# Metabolites in aerial tissue of Arabidopsis thaliana fatb mutant seedlings grown on agar plates

FATB encodes an acyl-ACP thioesterase in the plastid that releases mainly saturated fatty acids, such as palmitate, from their acyl carrier protein so they can be exported for lipid and wax synthesis. Seedlings of a fatb knockout in the Wassilewskija background were grown for 12 days under continuous light on sterile MS agar. Their unwounded aerial parts were harvested into liquid nitrogen. Polar metabolites were then extracted, derivatized and measured by gas chromatography with time-of-flight mass spectrometry.

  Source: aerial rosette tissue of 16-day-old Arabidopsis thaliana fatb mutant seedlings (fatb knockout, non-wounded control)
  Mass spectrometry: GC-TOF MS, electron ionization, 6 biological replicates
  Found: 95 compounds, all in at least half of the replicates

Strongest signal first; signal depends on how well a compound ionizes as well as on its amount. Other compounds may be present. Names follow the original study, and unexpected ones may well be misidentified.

  Glutamine
  Pyroglutamic acid
  Glycine
  Proline
  Serine
  Phosphoric acid
  Glutamic acid
  Fructose
  myo-Inositol
  Asparagine
  Oxalic acid
  Dehydroascorbic acid
  Fumaric acid
  Glucose
  Aspartic acid
  Alanine
  Sucrose
  Galactinol
  Putrescine
  Erythronic acid
  Lactic acid
  Succinic acid
  Threonine
  Glucose 1-phosphate
  Glycerol 3-phosphate
  Tyramine
  Valine
  Malic acid
  Arginine or Ornithine
  Pelargonic acid
  Stearic acid
  Xylose
  N-Acetylhexosamine
  Shikimic acid
  Lauric acid
  Phytol
  Glyceric acid
  Ornithine
  N-Acetylmannosamine
  Threonic acid
  Raffinose
  Glucose 6-phosphate
  beta-Cyanoalanine
  Citric acid
  Leucine
  Capric acid
  beta-Alanine
  Palmitic acid
  Isoleucine
  Galactonic acid
  Fructose 6-phosphate
  Phenylalanine
  Methionine
  Nicotinic acid
  Tyrosine
  Glycolic acid
  Linolenic acid
  Methionine sulfoxide
  Phosphoethanolamine
  Citrulline
  Lyxitol
  Inositol 4-phosphate
  5-Hydroxynorvaline
  cis-Sinapic acid
  AMP
  Adipic acid
  2-Oxoglutaric acid
  Agmatine
  Tryptophan
  Xylonic acid
  3-Phosphoglyceric acid
  Xylitol
  Arabinose
  1,2,4-Benzenetriol
  Inulobiose
  Pyrogallol
  Mannonic acid
  Galactose 6-phosphate
  Trehalose
  Melibiose
  MG 16:0
  Ribitol
  Glucoheptulose
  MG 18:0
  Maltose
  Gentiobiose
  Glycerol 2-phosphate
  2-Hydroxyvaleric acid
  Myristic acid
  Ascorbic acid
  Adenosine
  Spermidine
  Linoleic acid
  Gluconic acid
  Idonic acid

Glutamine, pyroglutamic acid, glycine, proline and serine head the list, a pattern typical of young photosynthetic tissue. Pyroglutamic acid arises partly from cyclization of glutamine and glutamate during sample derivatization. This polar extract is not suited to judging the fatty acid changes expected from losing the thioesterase, because most acyl chains sit in complex lipids that were largely removed.